**Mus musculus Loricrin (Loricrin)**

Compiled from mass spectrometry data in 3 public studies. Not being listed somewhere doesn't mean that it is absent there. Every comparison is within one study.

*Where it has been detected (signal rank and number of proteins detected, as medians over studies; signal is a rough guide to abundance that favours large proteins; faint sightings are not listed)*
- saliva; no. 120 of 2700 (1 study)
- forepaw; no. 1300 of 3500 (1 study)
- back skin; no. 2200 of 3600 (1 study)

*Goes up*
- cligosiban vs vehicle gel, both with imiquimod — back skin of adult mice — 2.5-fold (n=6)
- anti-IL-17RA antibody vs vehicle gel, both with imiquimod — back skin of adult mice — 2.1-fold (n=6)

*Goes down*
- RDEB vs wild type, 10 weeks old — forepaws of mice — 4.9-fold (n=3)